**Metabolites identified in mouse cage bedding by positive-mode LC-MS/MS**

Bedding was taken from the cages of mice housed for a study of sleep, stress and the gut, and analysed by untargeted reverse-phase LC-MS/MS. Compounds were named by matching fragment spectra to reference libraries. Rodent bedding is plant-derived material, and once in use it can also pick up droppings, spilled food and microbial growth.

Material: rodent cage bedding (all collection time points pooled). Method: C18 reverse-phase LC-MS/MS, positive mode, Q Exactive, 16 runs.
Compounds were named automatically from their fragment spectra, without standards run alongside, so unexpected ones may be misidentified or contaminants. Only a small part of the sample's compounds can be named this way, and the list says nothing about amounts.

{"Molecule": "Diferuloylputrescine", "Runs found in": "13/16"}
{"Molecule": "Feruloylputrescine", "Runs found in": "12/16"}
{"Molecule": "Feruloylagmatine", "Runs found in": "11/16"}
{"Molecule": "N6-Succinyladenosine", "Runs found in": "11/16"}
{"Molecule": "Sinapaldehyde", "Runs found in": "11/16"}
{"Molecule": "Diferuloylspermidine", "Runs found in": "10/16"}
{"Molecule": "Deoxyadenosine", "Runs found in": "9/16"}
{"Molecule": "5'-Deoxy-5'-(methylsulfinyl)adenosine", "Runs found in": "8/16"}
{"Molecule": "Pantothenic acid", "Runs found in": "8/16"}
{"Molecule": "Riboflavin", "Runs found in": "8/16"}
{"Molecule": "Sinapyl alcohol", "Runs found in": "8/16"}
{"Molecule": "Syringic acid", "Runs found in": "8/16"}
{"Molecule": "Caffeoylputrescine", "Runs found in": "7/16"}
{"Molecule": "Echinulin", "Runs found in": "7/16"}
{"Molecule": "Feruloyltyramine", "Runs found in": "7/16"}
{"Molecule": "Glycerophosphocholine", "Runs found in": "6/16"}
{"Molecule": "1,4a-Dimethyl-9-oxo-7-propan-2-yl-3,4,10,10a-tetrahydro-2H-phenanthrene-1-carboxylic acid", "Runs found in": "2/16"}
{"Molecule": "Arginine", "Runs found in": "2/16"}
{"Molecule": "Chlorogenic acid", "Runs found in": "2/16"}
{"Molecule": "Coniferyl aldehyde", "Runs found in": "2/16"}
{"Molecule": "Coumaroylagmatine", "Runs found in": "2/16"}
{"Molecule": "LL-P880gamma", "Runs found in": "2/16"}
{"Molecule": "N-(4-acetamidobutyl)-3-(4-hydroxy-3-methoxyphenyl)prop-2-enamide", "Runs found in": "2/16"}
{"Molecule": "Sakuranetin", "Runs found in": "2/16"}
{"Molecule": "Sinapic acid", "Runs found in": "2/16"}

The list is dominated by plant cell-wall and phenylpropanoid chemistry. It includes lignin-related monolignols and aldehydes (sinapyl alcohol, sinapaldehyde, coniferyl aldehyde), syringic acid, and hydroxycinnamoyl amides of putrescine and agmatine. Echinulin is a metabolite of Aspergillus-type fungi. Compounds such as riboflavin, pantothenic acid and glycerophosphocholine may come from food or droppings in the cage rather than the bedding itself.